SODCP – Superoxide dismutase [Cu-Zn], chloroplastic, Oryza sativa [P93407]

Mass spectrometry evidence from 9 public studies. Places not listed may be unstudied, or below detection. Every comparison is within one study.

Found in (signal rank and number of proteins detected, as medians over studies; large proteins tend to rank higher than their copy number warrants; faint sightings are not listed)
- leaf (Oryza sativa with Magnaporthe oryzae) [rank 30 of 2300 (1 study)]
- seedling [rank 81 of 4200 (1 study)]
- leaf (Oryza sativa with Schizotetranychus oryzae) [rank 31 of 510 (1 study)]
- leaf [rank 70 of 2200 (6 studies, 25 to 520)]
- shoot [rank 180 of 4300 (1 study)]
- shoot (Oryza sativa with Rhizoctonia solani) [rank 200 of 4300 (1 study)]
- seed [rank 380 of 6000 (1 study)]
- cultured cells [rank 670 of 1900 (1 study)]

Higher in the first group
- 150 mM NaCl (12 h) vs untreated — leaves of two-week-old hydroponically grown rice plants — 1.9-fold (n=3)

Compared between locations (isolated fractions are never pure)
- seed vs leaf — Oryza sativa — 1.7-fold higher (n=3)